Caenorhabditis elegans Small ribosomal subunit protein uS14 (rps-29)

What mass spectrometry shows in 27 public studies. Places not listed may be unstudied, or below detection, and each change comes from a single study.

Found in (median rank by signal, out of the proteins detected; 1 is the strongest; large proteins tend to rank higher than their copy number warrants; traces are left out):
- adult worm  #110 of 2100 (1 study)
- whole body  #210 of 4700 (7 studies, 63 to 1100)
- young adult  #230 of 3000 (2 studies, 150 to 300)
- gonad  #220 of 2500 (1 study)
- L4 larva  #230 of 1700 (1 study)
- whole worm  #220 of 1400 (1 study)
- larva  #380 of 3300 (1 study)
- intestine  #320 of 2100 (1 study)
- embryo  #370 of 1900 (1 study)
- whole animal  #680 of 5000 (3 studies, 220 to 780)
- dauer larva  #700 of 3100 (1 study)
- whole organism  #1000 of 4100 (6 studies, 170 to 2000)

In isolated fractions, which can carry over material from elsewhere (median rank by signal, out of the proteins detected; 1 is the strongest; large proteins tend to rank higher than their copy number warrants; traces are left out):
- whole animal, polysomes  #460 of 2900 (1 study)
- whole animal, insoluble fraction  #880 of 3900 (1 study)

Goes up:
- L3 larvae (exiting dauer) vs dauer larvae, in whole daf-2(e1370) mutant Caenorhabditis elegans larvae: 2.9× (n=3)

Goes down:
- adult day 10 vs adult day 1, in single whole adult Caenorhabditis elegans worms: 2.7× (n=10)
- adult day 5 vs adult day 1, in single whole adult Caenorhabditis elegans worms: 2.3× (n=11)
- mobility class C vs mobility class A, in single whole aged Caenorhabditis elegans worms: 1.6× (n=10)
- UV-B (60 mJ/cm2, 6 h) vs mock treatment, in whole L1 larvae of Caenorhabditis elegans (wild type N2): 2.3× (n=5)
- day 6 vs day 0, wild type, in insoluble protein aggregates from Caenorhabditis elegans: 2× (n=3)
- added Sip1 vs no added chaperone, in soluble fraction of lysate from non-synchronized hsp-17 deletion Caenorhabditis elegans heated at 37 °C: 1.5× (n=4)
- day 5 vs day 1 of adulthood, wild type, in whole adult C. elegans worms: 5.7× (n=4)
- daf-2(e1370) vs wild type, both at day 15 of adulthood, in whole adult C. elegans worms: 6.5× (n=4)
- metformin (100 mM) vs untreated, in wild-type worms, in whole wild-type Caenorhabditis elegans worms grown on E. coli: 1.6× (n=3)